Title: Glycine max Fructose-1,6-bisphosphatase, chloroplastic (FBP)

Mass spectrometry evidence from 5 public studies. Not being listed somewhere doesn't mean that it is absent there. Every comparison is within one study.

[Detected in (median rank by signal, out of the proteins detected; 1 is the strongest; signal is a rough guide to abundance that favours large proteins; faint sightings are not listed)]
• leaf (Glycine max with Tetranychus urticae); #420 of 840 (1 study)
• leaf; #810 of 1800 (4 studies, 380 to 2200)
• alternative protein food; #2000 of 4300 (1 study)